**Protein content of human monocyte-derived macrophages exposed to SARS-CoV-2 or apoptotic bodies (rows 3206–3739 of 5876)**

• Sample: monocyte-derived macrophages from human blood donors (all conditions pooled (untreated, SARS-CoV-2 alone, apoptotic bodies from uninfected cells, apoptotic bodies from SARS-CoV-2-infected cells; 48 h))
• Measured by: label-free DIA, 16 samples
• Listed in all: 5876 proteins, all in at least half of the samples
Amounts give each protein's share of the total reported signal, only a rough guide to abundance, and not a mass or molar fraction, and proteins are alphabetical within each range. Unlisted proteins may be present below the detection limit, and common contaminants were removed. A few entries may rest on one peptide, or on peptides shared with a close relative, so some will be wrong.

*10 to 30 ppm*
• AASDHPPT, L-aminoadipate-semialdehyde dehydrogenase-phosphopantetheinyl transferase
• ABCA1, Phospholipid-transporting ATPase ABCA1
• ABCB1, ATP-dependent translocase ABCB1
• ABCB10, ATP-binding cassette sub-family B member 10, mitochondrial
• ABCB7, Iron-sulfur clusters transporter ABCB7, mitochondrial
• ABCC10, ATP-binding cassette sub-family C member 10
• ABCD4, Lysosomal cobalamin transporter ABCD4
• ABHD4, (Lyso)-N-acylphosphatidylethanolamine lipase
• ABHD6, Monoacylglycerol lipase ABHD6
• ACIN1, Apoptotic chromatin condensation inducer in the nucleus
• ACOT8, Acyl-coenzyme A thioesterase 8
• ACSS1, Acetyl-coenzyme A synthetase 2-like, mitochondrial
• ACTN3, Alpha-actinin-3
• ACYP1, Acylphosphatase-1
• ADAM17, Disintegrin and metalloproteinase domain-containing protein 17
• ADAM9, Disintegrin and metalloproteinase domain-containing protein 9
• ADAR, Double-stranded RNA-specific adenosine deaminase
• ADD1, Alpha-adducin
• AGO1, Protein argonaute-1
• AGPAT3, 1-acyl-sn-glycerol-3-phosphate acyltransferase gamma
• AHCYL2, Adenosylhomocysteinase 3
• AK6, Adenylate kinase isoenzyme 6
• AKAP1, A-kinase anchor protein 1, mitochondrial
• ALAS1, 5-aminolevulinate synthase, non-specific, mitochondrial
• ALDH1B1, Aldehyde dehydrogenase X, mitochondrial
• ALDH6A1, Methylmalonate-semialdehyde/malonate-semialdehyde dehydrogenase [acylating], mitochondrial
• ANP32E, Acidic leucine-rich nuclear phosphoprotein 32 family member E
• ANTXR2, Anthrax toxin receptor 2
• AP3S2, AP-3 complex subunit sigma-2
• AP5B1, AP-5 complex subunit beta-1
• AP5S1, AP-5 complex subunit sigma-1
• APH1A, Gamma-secretase subunit APH-1A
• APIP, Methylthioribulose-1-phosphate dehydratase
• APOL1, Apolipoprotein L1
• ARHGEF7, Rho guanine nucleotide exchange factor 7
• ARL11, ADP-ribosylation factor-like protein 11
• ARMH3, Armadillo-like helical domain-containing protein 3
• ARSA, Arylsulfatase A
• ASRGL1, Isoaspartyl peptidase/L-asparaginase
• ATAD1, Outer mitochondrial transmembrane helix translocase
• ATG5, Autophagy protein 5
• ATP2B4, Plasma membrane calcium-transporting ATPase 4
• ATP6V0A2, V-type proton ATPase 116 kDa subunit a 2
• ATXN2, Ataxin-2
• BABAM1, BRISC and BRCA1-A complex member 1
• BACC1, BPTF-associated chromatin complex component 1
• BASP1, Brain acid soluble protein 1
• BCKDHA, 2-oxoisovalerate dehydrogenase subunit alpha, mitochondrial
• BCLAF1, Bcl-2-associated transcription factor 1
• BCO1, Beta,beta-carotene 15,15'-dioxygenase
• BDH1, D-beta-hydroxybutyrate dehydrogenase, mitochondrial
• BECN1, Beclin-1
• BNIP2, BCL2/adenovirus E1B 19 kDa protein-interacting protein 2
• BORCS6, BLOC-1-related complex subunit 6
• BSDC1, BSD domain-containing protein 1
• C2CD2L, Phospholipid transfer protein C2CD2L
• C4A, Complement C4-A
• CALCOCO2, Calcium-binding and coiled-coil domain-containing protein 2
• CAMP, Cathelicidin antimicrobial peptide
• CARD16, Caspase recruitment domain-containing protein 16
• CARD19, Caspase recruitment domain-containing protein 19
• CASP10, Caspase-10
• CBLB, E3 ubiquitin-protein ligase CBL-B
• CC2D1A, Coiled-coil and C2 domain-containing protein 1A
• CC2D1B, Coiled-coil and C2 domain-containing protein 1B
• CCDC124, Coiled-coil domain-containing protein 124
• CCDC134, Coiled-coil domain-containing protein 134
• CCDC50, Coiled-coil domain-containing protein 50
• CCDC51, Mitochondrial potassium channel
• CCDC82, Coiled-coil domain-containing protein 82
• CCRL2, C-C chemokine receptor-like 2
• CD209, CD209 antigen
• CD274, Programmed cell death 1 ligand 1
• CD2BP2, CD2 antigen cytoplasmic tail-binding protein 2
• CD33, Myeloid cell surface antigen CD33
• CD81, CD81 antigen
• CDA, Cytidine deaminase
• CDC73, Parafibromin
• CDK11B, Cyclin-dependent kinase 11B
• CEBPB, CCAAT/enhancer-binding protein beta
• CHD4, Chromodomain-helicase-DNA-binding protein 4
• CHERP, Calcium homeostasis endoplasmic reticulum protein
• CHMP7, Charged multivesicular body protein 7
• CLASP1, CLIP-associating protein 1
• CLCN3, H(+)/Cl(-) exchange transporter 3
• CLNS1A, Methylosome subunit pICln
• CNGA3, Cyclic nucleotide-gated channel alpha-3
• CNOT2, CCR4-NOT transcription complex subunit 2
• COG6, Conserved oligomeric Golgi complex subunit 6
• COMMD8, COMM domain-containing protein 8
• COPRS, Coordinator of PRMT5 and differentiation stimulator
• COQ5, 2-methoxy-6-polyprenyl-1,4-benzoquinol methylase, mitochondrial
• COX15, Heme A synthase COX15
• COX20, Cytochrome c oxidase assembly protein COX20, mitochondrial
• CPAP, Centrosomal P4.1-associated protein
• CPB2, Carboxypeptidase B2
• CPEB4, Cytoplasmic polyadenylation element-binding protein 4
• CPSF2, Cleavage and polyadenylation specificity factor subunit 2
• CRYZL1, Quinone oxidoreductase-like protein 1
• CSTF3, Cleavage stimulation factor subunit 3
• CTBP2, C-terminal-binding protein 2
• CTBS, Di-N-acetylchitobiase
• CTNNBL1, Beta-catenin-like protein 1
• CTTNBP2NL, CTTNBP2 N-terminal-like protein
• CTU2, Cytoplasmic tRNA 2-thiolation protein 2
• CUL3, Cullin-3
• CXCL16, C-X-C motif chemokine 16
• CYB561A3, Lysosomal membrane ascorbate-dependent ferrireductase CYB561A3
• CYB561D2, Transmembrane reductase CYB561D2
• CYB5R4, Cytochrome b5 reductase 4
• CYBRD1, Plasma membrane ascorbate-dependent reductase CYBRD1
• DAGLB, Diacylglycerol lipase-beta
• DBR1, Lariat debranching enzyme
• DCAF1, DDB1- and CUL4-associated factor 1
• DCTPP1, dCTP pyrophosphatase 1
• DDX21, Nucleolar RNA helicase 2
• DDX39A, ATP-dependent RNA helicase DDX39A
• DEGS1, Sphingolipid delta(4)-desaturase DES1
• DENND10, DENN domain-containing protein 10
• DERL2, Derlin-2
• DGAT1, Diacylglycerol O-acyltransferase 1
• DHCR7, 7-dehydrocholesterol reductase
• DHRS3, Short-chain dehydrogenase/reductase 3
• DHRS7B, Dehydrogenase/reductase SDR family member 7B
• DIS3, Exosome complex exonuclease RRP44
• DMAC1, Distal membrane-arm assembly complex protein 1
• DNAJC21, DnaJ homolog subfamily C member 21
• DNASE2, Deoxyribonuclease-2-alpha
• DOCK4, Dedicator of cytokinesis protein 4
• DOHH, Deoxyhypusine hydroxylase
• DPAGT1, UDP-N-acetylglucosamine--dolichyl-phosphate N-acetylglucosaminephosphotransferase
• DPF2, Zinc finger protein ubi-d4
• DUSP12, Dual specificity protein phosphatase 12
• ECM1, Extracellular matrix protein 1
• ECSIT, Evolutionarily conserved signaling intermediate in Toll pathway, mitochondrial
• EDC3, Enhancer of mRNA-decapping protein 3
• EDEM2, ER degradation-enhancing alpha-mannosidase-like protein 2
• EDEM3, ER degradation-enhancing alpha-mannosidase-like protein 3
• EHHADH, Peroxisomal bifunctional enzyme
• EIF4E2, Eukaryotic translation initiation factor 4E type 2
• ELAC2, Zinc phosphodiesterase ELAC protein 2
• ENSA, Alpha-endosulfine
• EOGT, EGF domain-specific O-linked N-acetylglucosamine transferase
• EPDR1, Mammalian ependymin-related protein 1
• ERBIN, Erbin
• ERGIC2, Endoplasmic reticulum-Golgi intermediate compartment protein 2
• ERGIC3, Endoplasmic reticulum-Golgi intermediate compartment protein 3
• ETFDH, Electron transfer flavoprotein-ubiquinone oxidoreductase, mitochondrial
• EXOSC5, Exosome complex component RRP46
• FAM50A, Protein FAM50A
• FAM98A, Protein FAM98A
• FAR1, Fatty acyl-CoA reductase 1
• FHL3, Four and a half LIM domains protein 3
• FIBP, Acidic fibroblast growth factor intracellular-binding protein
• FLAD1, FAD synthase
• FN1, Fibronectin
• GABPA, GA-binding protein alpha chain
• GALC, Galactocerebrosidase
• GALNT6, Polypeptide N-acetylgalactosaminyltransferase 6
• GALT, Galactose-1-phosphate uridylyltransferase
• GATAD2A, Transcriptional repressor p66-alpha
• GATM, Glycine amidinotransferase, mitochondrial
• GCC1, GRIP and coiled-coil domain-containing protein 1
• GDAP2, Ganglioside-induced differentiation-associated protein 2
• GDE1, Glycerophosphodiester phosphodiesterase 1
• GEMIN5, Gem-associated protein 5
• GGT1, Glutathione hydrolase 1 proenzyme
• GIMAP1, GTPase IMAP family member 1
• GNB2, Guanine nucleotide-binding protein G(I)/G(S)/G(T) subunit beta-2
• GNE, Bifunctional UDP-N-acetylglucosamine 2-epimerase/N-acetylmannosamine kinase
• GOLGA5, Golgin subfamily A member 5
• GOLGA7, Golgin subfamily A member 7
• GOPC, Golgi-associated PDZ and coiled-coil motif-containing protein
• GPRIN3, G protein-regulated inducer of neurite outgrowth 3
• GRK3, G protein-coupled receptor kinase 3
• GRK6, G protein-coupled receptor kinase 6
• GSTM3, Glutathione S-transferase Mu 3
• GSTT1, Glutathione S-transferase theta-1
• GTF2A1, Transcription initiation factor IIA subunit 1
• GTF2B, Transcription initiation factor IIB
• GTF2F1, General transcription factor IIF subunit 1
• GUK1, Guanylate kinase
• H2AC21, Histone H2A type 2-B
• HDAC6, Protein deacetylase HDAC6
• HDGFL2, Hepatoma-derived growth factor-related protein 2
• HEATR1, HEAT repeat-containing protein 1
• HEATR5A, HEAT repeat-containing protein 5A
• HEATR5B, HEAT repeat-containing protein 5B
• HERC1, Probable E3 ubiquitin-protein ligase HERC1
• HIF1AN, Hypoxia-inducible factor 1-alpha inhibitor
• HINT3, Adenosine 5'-monophosphoramidase HINT3
• HIP1, Huntingtin-interacting protein 1
• HLA-DQB1, HLA class II histocompatibility antigen, DQ beta 1 chain
• HLA-F, HLA class I histocompatibility antigen, alpha chain F
• HMGCR, 3-hydroxy-3-methylglutaryl-coenzyme A reductase
• HNRNPH3, Heterogeneous nuclear ribonucleoprotein H3
• HPS3, BLOC-2 complex member HPS3
• HSD17B7, 3-keto-steroid reductase/17-beta-hydroxysteroid dehydrogenase 7
• HSP90AA5P, Putative heat shock protein HSP 90-alpha A5
• HSPBP1, Hsp70-binding protein 1
• IFI16, Gamma-interferon-inducible protein 16
• IFT25, Intraflagellar transport protein 25 homolog
• IGSF6, Immunoglobulin superfamily member 6
• IL10RB, Interleukin-10 receptor subunit beta
• ILRUN, Protein ILRUN
• INTS1, Integrator complex subunit 1
• IRF2BP2, Interferon regulatory factor 2-binding protein 2
• IRF2BPL, Probable E3 ubiquitin-protein ligase IRF2BPL
• ITCH, E3 ubiquitin-protein ligase Itchy homolog
• ITFG1, T-cell immunomodulatory protein
• ITGAD, Integrin alpha-D
• ITGB3, Integrin beta-3
• ITGB5, Integrin beta-5
• ITPRIP, Inositol 1,4,5-trisphosphate receptor-interacting protein
• IWS1, Protein IWS1 homolog
• JAGN1, Protein jagunal homolog 1
• JOSD2, Josephin-2
• KGD4, Alpha-ketoglutarate dehydrogenase component 4
• KIAA2013, Uncharacterized protein KIAA2013
• KIF13A, Kinesin-like protein KIF13A
• KRT8, Keratin, type II cytoskeletal 8
• KRTCAP2, Dolichyl-diphosphooligosaccharide--protein glycosyltransferase subunit KCP2
• LARP1, La-related protein 1
• LARP7, La-related protein 7
• LGALSL, Galectin-related protein
• LHFPL2, LHFPL tetraspan subfamily member 2 protein
• LILRA2, Leukocyte immunoglobulin-like receptor subfamily A member 2
• LILRB2, Leukocyte immunoglobulin-like receptor subfamily B member 2
• LIN7C, Protein lin-7 homolog C
• LMAN2L, VIP36-like protein
• LMNB2, Lamin-B2
• LRMDA, Leucine-rich melanocyte differentiation-associated protein
• LRRFIP2, Leucine-rich repeat flightless-interacting protein 2
• LSM1, U6 snRNA-associated Sm-like protein LSm1
• LSM2, U6 snRNA-associated Sm-like protein LSm2
• LSM6, U6 snRNA-associated Sm-like protein LSm6
• LSM7, U6 snRNA-associated Sm-like protein LSm7
• LST1, Leukocyte-specific transcript 1 protein
• LTB4R, Leukotriene B4 receptor 1
• LUC7L3, Luc7-like protein 3
• LUM, Lumican
• LXN, Latexin
• LYPLAL1, Lysophospholipase-like protein 1
• MALT1, Mucosa-associated lymphoid tissue lymphoma translocation protein 1
• MAN2B2, Epididymis-specific alpha-mannosidase
• MAN2C1, Alpha-mannosidase 2C1
• MAP3K2, Mitogen-activated protein kinase kinase kinase 2
• MBNL1, Muscleblind-like protein 1
• MBP, Myelin basic protein
• MCCC1, Methylcrotonoyl-CoA carboxylase subunit alpha, mitochondrial
• MCM4, DNA replication licensing factor MCM4
• MCMBP, Mini-chromosome maintenance complex-binding protein
• MDP1, Magnesium-dependent phosphatase 1
• ME3, NADP-dependent malic enzyme, mitochondrial
• MED15, Mediator of RNA polymerase II transcription subunit 15
• METTL14, N(6)-adenosine-methyltransferase non-catalytic subunit METTL14
• MICALL1, MICAL-like protein 1
• MINDY3, Ubiquitin carboxyl-terminal hydrolase MINDY-3
• MINK1, Misshapen-like kinase 1
• MITF, Microphthalmia-associated transcription factor
• MKNK1, MAP kinase-interacting serine/threonine-protein kinase 1
• MLF2, Myeloid leukemia factor 2
• MLKL, Mixed lineage kinase domain-like protein
• MMGT1, ER membrane protein complex subunit 5
• MOB2, MOB kinase activator 2
• MOCS3, Adenylyltransferase and sulfurtransferase MOCS3
• MON2, Protein MON2 homolog
• MPI, Mannose-6-phosphate isomerase
• MPV17, Mitochondrial inner membrane protein Mpv17
• MRPL1, Large ribosomal subunit protein uL1m
• MRPL14, Large ribosomal subunit protein uL14m
• MRPL18, Large ribosomal subunit protein uL18m
• MRPL19, Large ribosomal subunit protein bL19m
• MRPL3, Large ribosomal subunit protein uL3m
• MRPL38, Large ribosomal subunit protein mL38
• MRPL44, Large ribosomal subunit protein mL44
• MRPL46, Large ribosomal subunit protein mL46
• MRPL50, Large ribosomal subunit protein mL50
• MRPL9, Large ribosomal subunit protein bL9m
• MRPS28, Small ribosomal subunit protein bS1m
• MT-ND4, NADH-ubiquinone oxidoreductase chain 4
• MTMR9, Myotubularin-related protein 9
• MTREX, Exosome RNA helicase MTR4
• MTRR, Methionine synthase reductase
• MTX2, Metaxin-2
• MYH14, Myosin-14
• MYO1G, Unconventional myosin-Ig
• MYO6, Unconventional myosin-VI
• NAA35, N-alpha-acetyltransferase 35, NatC auxiliary subunit
• NAT1, Arylamine N-acetyltransferase 1
• NCOA7, Nuclear receptor coactivator 7
• NDC1, Nucleoporin NDC1
• NDST1, Bifunctional heparan sulfate N-deacetylase/N-sulfotransferase 1
• NDUFAF2, NADH dehydrogenase [ubiquinone] 1 alpha subcomplex assembly factor 2
• NDUFS5, NADH dehydrogenase [ubiquinone] iron-sulfur protein 5
• NEK9, Serine/threonine-protein kinase Nek9
• NELFCD, Negative elongation factor C/D
• NENF, Neudesin
• NFAM1, NFAT activation molecule 1
• NFKB1, Nuclear factor NF-kappa-B p105 subunit
• NFU1, NFU1 iron-sulfur cluster scaffold homolog, mitochondrial
• NME3, Nucleoside diphosphate kinase 3
• NMNAT1, Nicotinamide/nicotinic acid mononucleotide adenylyltransferase 1
• NQO2, Ribosyldihydronicotinamide dehydrogenase [quinone]
• NR3C1, Glucocorticoid receptor
• NT5C, 5'(3')-deoxyribonucleotidase, cytosolic type
• NT5DC1, 5'-nucleotidase domain-containing protein 1
• NTPCR, Cancer-related nucleoside-triphosphatase
• NUDCD2, NudC domain-containing protein 2
• NUDT18, 8-oxo-dGDP phosphatase NUDT18
• NUDT9, ADP-ribose pyrophosphatase, mitochondrial
• NUP107, Nuclear pore complex protein Nup107
• NUP155, Nuclear pore complex protein Nup155
• NUP160, Nuclear pore complex protein Nup160
• NUP37, Nucleoporin Nup37
• NUP43, Nucleoporin Nup43
• NUP85, Nuclear pore complex protein Nup85
• OAS2, 2'-5'-oligoadenylate synthase 2
• ODR4, Protein odr-4 homolog
• OPLAH, 5-oxoprolinase
• OSBPL1A, Oxysterol-binding protein-related protein 1
• OTUD6B, Deubiquitinase OTUD6B
• OXNAD1, Oxidoreductase NAD-binding domain-containing protein 1
• OXR1, Oxidation resistance protein 1
• P4HA2, Prolyl 4-hydroxylase subunit alpha-2
• PAAF1, Proteasomal ATPase-associated factor 1
• PACC1, Proton-activated chloride channel
• PAK1, Serine/threonine-protein kinase PAK 1
• PAK4, Serine/threonine-protein kinase PAK 4
• PALM2AKAP2, PALM2-AKAP2 fusion protein
• PARN, Poly(A)-specific ribonuclease PARN
• PCM1, Pericentriolar material 1 protein
• PCYOX1L, Prenylcysteine oxidase 1-like
• PDCL3, Phosducin-like protein 3
• PDK3, [Pyruvate dehydrogenase (acetyl-transferring)] kinase isozyme 3, mitochondrial
• PDPK1, 3-phosphoinositide-dependent protein kinase 1
• PHACTR2, Phosphatase and actin regulator 2
• PHF5A, PHD finger-like domain-containing protein 5A
• PHKA2, Phosphorylase b kinase regulatory subunit alpha, liver isoform
• PHYKPL, 5-phosphohydroxy-L-lysine phospho-lyase
• PILRA, Paired immunoglobulin-like type 2 receptor alpha
• PLA2G4A, Cytosolic phospholipase A2
• PLAUR, Urokinase plasminogen activator surface receptor
• PLCD1, 1-phosphatidylinositol 4,5-bisphosphate phosphodiesterase delta-1
• PLEK2, Pleckstrin-2
• PLEKHM2, Pleckstrin homology domain-containing family M member 2
• PLSCR1, Phospholipid scramblase 1
• POLD1, DNA polymerase delta catalytic subunit
• POLR1A, DNA-directed RNA polymerase I subunit RPA1
• POLR1C, DNA-directed RNA polymerases I and III subunit RPAC1
• POLR2H, DNA-directed RNA polymerases I, II, and III subunit RPABC3
• PPFIA1, Liprin-alpha-1
• PPIL1, Peptidyl-prolyl cis-trans isomerase-like 1
• PPP2R5E, Serine/threonine-protein phosphatase 2A 56 kDa regulatory subunit epsilon isoform
• PPP3R1, Calcineurin subunit B type 1
• PREX1, Phosphatidylinositol 3,4,5-trisphosphate-dependent Rac exchanger 1 protein
• PRPF3, U4/U6 small nuclear ribonucleoprotein Prp3
• PRPF39, Pre-mRNA-processing factor 39
• PSMG1, Proteasome assembly chaperone 1
• PSTPIP2, Proline-serine-threonine phosphatase-interacting protein 2
• PTMS, Parathymosin
• PTPMT1, Phosphatidylglycerophosphatase and protein-tyrosine phosphatase 1
• PTRH2, Peptidyl-tRNA hydrolase 2, mitochondrial
• PTRHD1, Putative peptidyl-tRNA hydrolase PTRHD1
• PUM1, Pumilio homolog 1
• PURA, Transcriptional activator protein Pur-alpha
• PUS1, Pseudouridylate synthase 1 homolog
• PYCR1, Pyrroline-5-carboxylate reductase 1, mitochondrial
• PYM1, Partner of Y14 and mago
• QRICH1, Transcriptional regulator QRICH1
• RAB29, Ras-related protein Rab-7L1
• RAB4A, Ras-related protein Rab-4A
• RABEP2, Rab GTPase-binding effector protein 2
• RABEPK, Rab9 effector protein with kelch motifs
• RABL3, Rab-like protein 3
• RANBP3, Ran-binding protein 3
• RANBP6, Ran-binding protein 6
• RARS2, Probable arginine--tRNA ligase, mitochondrial
• RBBP7, Histone-binding protein RBBP7
• RBM14, RNA-binding protein 14
• RBM8A, RNA-binding protein 8A
• RBMX, RNA-binding motif protein, X chromosome
• RDH13, Retinol dehydrogenase 13
• RECQL5, ATP-dependent DNA helicase Q5
• REPS1, RalBP1-associated Eps domain-containing protein 1
• RGS19, Regulator of G-protein signaling 19
• RHBDD2, Rhomboid domain-containing protein 2
• RHOC, Rho-related GTP-binding protein RhoC
• RILPL2, RILP-like protein 2
• RINT1, RAD50-interacting protein 1
• RIOX1, Ribosomal oxygenase 1
• RIPOR1, Rho family-interacting cell polarization regulator 1
• RNASEL, 2-5A-dependent ribonuclease
• RNF181, E3 ubiquitin-protein ligase RNF181
• RNPS1, RNA-binding protein with serine-rich domain 1
• RPAP3, RNA polymerase II-associated protein 3
• RPL39, Large ribosomal subunit protein eL39
• RPRD2, Regulation of nuclear pre-mRNA domain-containing protein 2
• RRM1, Ribonucleoside-diphosphate reductase large subunit
• RRM2, Ribonucleoside-diphosphate reductase subunit M2
• RRM2B, Ribonucleoside-diphosphate reductase subunit M2 B
• RRP12, RRP12-like protein
• RTF1, RNA polymerase-associated protein RTF1 homolog
• RWDD4, RWD domain-containing protein 4
• SAA4, Serum amyloid A-4 protein
• SAFB2, Scaffold attachment factor B2
• SAMD9L, Sterile alpha motif domain-containing protein 9-like
• SART3, Spliceosome associated factor 3, U4/U6 recycling protein
• SDC2, Syndecan-2
• SDF4, 45 kDa calcium-binding protein
• SEPTIN8, Septin-8
• SERINC1, Serine incorporator 1
• SERPINB10, Serpin B10
• SGPP1, Sphingosine-1-phosphate phosphatase 1
• SHMT1, Serine hydroxymethyltransferase, cytosolic
• SHOC2, Leucine-rich repeat protein SHOC-2
• SIDT2, SID1 transmembrane family member 2
• SIRPB1, Signal-regulatory protein beta-1
• SLAMF7, SLAM family member 7
• SLC12A2, Solute carrier family 12 member 2
• SLC15A4, Solute carrier family 15 member 4
• SLC23A2, Solute carrier family 23 member 2
• SLC25A10, Mitochondrial dicarboxylate carrier
• SLC29A1, Equilibrative nucleoside transporter 1
• SLC2A1, Solute carrier family 2, facilitated glucose transporter member 1
• SLC35E1, Solute carrier family 35 member E1
• SLC39A10, Zinc transporter ZIP10
• SLC4A1AP, Kanadaptin
• SLC6A12, Sodium- and chloride-dependent betaine transporter
• SLC7A8, Large neutral amino acids transporter small subunit 2
• SLC9A1, Sodium/hydrogen exchanger 1
• SMARCA4, SWI/SNF-related matrix-associated actin-dependent regulator of chromatin subfamily A member 4
• SMARCC1, SWI/SNF complex subunit SMARCC1
• SMARCD2, SWI/SNF-related matrix-associated actin-dependent regulator of chromatin subfamily D member 2
• SMC1A, Structural maintenance of chromosomes protein 1A
• SMC3, Structural maintenance of chromosomes protein 3
• SMYD5, Protein-lysine N-trimethyltransferase SMYD5
• SNRPA, U1 small nuclear ribonucleoprotein A
• SNRPB2, U2 small nuclear ribonucleoprotein B''
• SNX11, Sorting nexin-11
• SNX18, Sorting nexin-18
• SNX29, Sorting nexin-29
• SP100, Nuclear autoantigen Sp-100
• SPATA13, Spermatogenesis-associated protein 13
• SPECC1, Cytospin-B
• SPECC1L, Cytospin-A
• SPINT1, Kunitz-type protease inhibitor 1
• SPTLC2, Serine palmitoyltransferase 2
• SRGN, Serglycin
• SRP9, Signal recognition particle 9 kDa protein
• SRSF10, Serine/arginine-rich splicing factor 10
• SRXN1, Sulfiredoxin-1
• STAM, Signal transducing adapter molecule 1
• STAMBP, STAM-binding protein
• STK26, Serine/threonine-protein kinase 26
• STRN3, Striatin-3
• STRN4, Striatin-4
• STX18, Syntaxin-18
• SUPT6H, Transcription elongation factor SPT6
• SYMPK, Symplekin
• SYNJ1, Synaptojanin-1
• SZRD1, SUZ RNA-binding domain-containing
• TAOK1, Serine/threonine-protein kinase TAO1
• TBC1D1, TBC1 domain family member 1
• TBC1D10B, TBC1 domain family member 10B
• TBC1D24, TBC1 domain family member 24
• TBL1XR1, F-box-like/WD repeat-containing protein TBL1XR1
• TEP1, Telomerase protein component 1
• THOC1, THO complex subunit 1
• THUMPD1, THUMP domain-containing protein 1
• TLN2, Talin-2
• TMBIM6, Bax inhibitor 1
• TMED3, Transmembrane emp24 domain-containing protein 3
• TMEM120A, Transmembrane protein 120A
• TMEM256, Transmembrane protein 256
• TMPPE, Transmembrane protein with metallophosphoesterase domain
• TMT1B, Thiol S-methyltransferase TMT1B
• TMUB1, Transmembrane and ubiquitin-like domain-containing protein 1
• TNIP1, TNFAIP3-interacting protein 1
• TNS1, Tensin-1
• TOM1L2, TOM1-like protein 2
• TOR3A, Torsin-3A
• TOR4A, Torsin-4A
• TP53I11, Tumor protein p53-inducible protein 11
• TRA2B, Transformer-2 protein homolog beta
• TRAPPC2, Trafficking protein particle complex subunit 2
• TRAPPC5, Trafficking protein particle complex subunit 5
• TRAPPC6B, Trafficking protein particle complex subunit 6B
• TRAPPC9, Trafficking protein particle complex subunit 9
• TRIM22, E3 ubiquitin-protein ligase TRIM22
• TRIM38, E3 ubiquitin-protein ligase TRIM38
• TRIP11, Thyroid receptor-interacting protein 11
• TRIP12, E3 ubiquitin-protein ligase TRIP12
• TRMT112, Multifunctional methyltransferase subunit TRM112-like protein
• TRNT1, CCA tRNA nucleotidyltransferase 1, mitochondrial
• TSPAN3, Tetraspanin-3
• TSR1, Pre-rRNA-processing protein TSR1 homolog
• TTC12, Tetratricopeptide repeat protein 12
• TTC38, Tetratricopeptide repeat protein 38
• TTC7B, Tetratricopeptide repeat protein 7B
• TTC9C, Tetratricopeptide repeat protein 9C
• TXNDC11, Thioredoxin domain-containing protein 11
• TXNDC15, Thioredoxin domain-containing protein 15
• TXNRD3, Thioredoxin reductase 3
• U2SURP, U2 snRNP-associated SURP motif-containing protein
• UBAC2, Ubiquitin-associated domain-containing protein 2
• UBE2A, Ubiquitin-conjugating enzyme E2 A
• UBE2O, (E3-independent) E2 ubiquitin-conjugating enzyme
• UBLCP1, Ubiquitin-like domain-containing CTD phosphatase 1
• UBTD1, Ubiquitin domain-containing protein 1
• UBXN7, UBX domain-containing protein 7
• UCKL1, Uridine-cytidine kinase-like 1
• UEVLD, Ubiquitin-conjugating enzyme E2 variant 3
• USP11, Ubiquitin carboxyl-terminal hydrolase 11
• USP19, Ubiquitin carboxyl-terminal hydrolase 19
• USP25, Ubiquitin carboxyl-terminal hydrolase 25
• USP39, Ubiquitin carboxyl-terminal hydrolase 39
• UXS1, UDP-glucuronic acid decarboxylase 1
• VAMP2, Vesicle-associated membrane protein 2
• VCPIP1, Deubiquitinating protein VCPIP1
• VPS37A, Vacuolar protein sorting-associated protein 37A
• VPS37C, Vacuolar protein sorting-associated protein 37C
• VPS8, Vacuolar protein sorting-associated protein 8 homolog
• WDR82, WD repeat-containing protein 82
• WIPI1, WD repeat domain phosphoinositide-interacting protein 1
• WIPI2, WD repeat domain phosphoinositide-interacting protein 2
• WNK1, Serine/threonine-protein kinase WNK1
• WWP2, NEDD4-like E3 ubiquitin-protein ligase WWP2
• XPO4, Exportin-4
• YLPM1, YLP motif-containing protein 1
• ZC3H7B, Zinc finger CCCH domain-containing protein 7B
• ZDHHC5, Palmitoyltransferase ZDHHC5
• ZMIZ1, Zinc finger MIZ domain-containing protein 1
• ZNF638, Zinc finger protein 638